== Caenorhabditis elegans lin-24 – CABIT domain-containing protein [Q17410] ==

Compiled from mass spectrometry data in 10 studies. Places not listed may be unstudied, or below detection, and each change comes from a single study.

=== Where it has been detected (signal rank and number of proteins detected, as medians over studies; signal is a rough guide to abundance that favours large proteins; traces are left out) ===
  whole organism  no. 2700 of 5100 (2 studies, 2600 to 2900)
  young adult  no. 2800 of 5200 (2 studies, 2200 to 3300)
  whole animal  no. 2900 of 5200 (2 studies, 2400 to 3500)
  whole body  no. 3000 of 5100 (2 studies, 2600 to 3500)

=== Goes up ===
  insoluble protein aggregates from Caenorhabditis elegans; day 6 vs day 0, wild type: 3.5-fold (n=3)
  whole adult C. elegans worms; day 15 vs day 1 of adulthood, wild type: 2.1-fold (n=4)
  whole adult Caenorhabditis elegans worms fed E. coli HT115; adult day 12 vs adult day 2, both control RNAi: 1.6-fold (n=5)